# At2g25520 (Probable sugar phosphate/phosphate translocator At2g25520) in Arabidopsis thaliana

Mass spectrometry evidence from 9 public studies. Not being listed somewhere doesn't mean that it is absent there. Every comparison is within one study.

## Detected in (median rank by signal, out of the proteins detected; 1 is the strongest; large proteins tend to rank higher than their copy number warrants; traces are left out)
* dry seed  #1500 of 2800 (1 study)
* seed  #3200 of 7800 (1 study)
* root  #4400 of 7100 (2 studies, 3700 to 5100)

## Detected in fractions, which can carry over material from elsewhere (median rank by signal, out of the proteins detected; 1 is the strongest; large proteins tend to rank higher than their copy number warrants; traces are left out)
* seed, polysomes  #220 of 5300 (1 study)

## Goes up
* leaves of 28-day-old Arabidopsis thaliana plants; pNHP1 line vs wild type: quantified only in pNHP1 (n=3)
* leaves of 28-day-old Arabidopsis thaliana plants; pNHP2 line vs wild type: quantified only in pNHP2 (n=3)

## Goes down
* seeds of Arabidopsis thaliana accession Cvi-0; imbibed (48 h) vs after-ripened seeds, monosomal fraction: quantified only in Cvi AR mono (n=3)

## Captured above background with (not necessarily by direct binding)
* GFP-trap pull-downs from rosette leaves of Arabidopsis thaliana 6 h after Pf0-1 avrRps4 infiltration; YFP-PAD4 pull-down vs YFP alone: 3.2× (n=4)
* GFP-trap pull-downs from rosette leaves of Arabidopsis thaliana 6 h after Pf0-1 avrRps4 infiltration; SAG101-YFP pull-down vs YFP alone: 2× (n=4)
* streptavidin pull-downs from biotin-treated rhm1-1 mutant seedlings expressing TurboID-YFP-LTI6b vs streptavidin pull-downs from biotin-treated rhm1-1 mutant seedlings without TurboID construct; TurboID-YFP-LTI6b pull-down vs untagged rhm1-1 background: quantified only in LTI6b in rhm1-1 (n=3)

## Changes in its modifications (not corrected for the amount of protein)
* K320 and/or K321 ubiquitination (K-ε-GG) (Q9SKJ7): 10-day-old Arabidopsis thaliana seedlings; dexamethasone (10 µM, 6 h, VND7 induction) vs mock, in VND7-VP16-GR line: quantified only in VND7 DEX (n=4)
* K331 ubiquitination (K-ε-GG) (Q9SKJ7): 10-day-old Arabidopsis thaliana seedlings; dexamethasone (10 µM, 6 h, VND7 induction) vs mock, in VND7-VP16-GR line: 14× higher (n=4)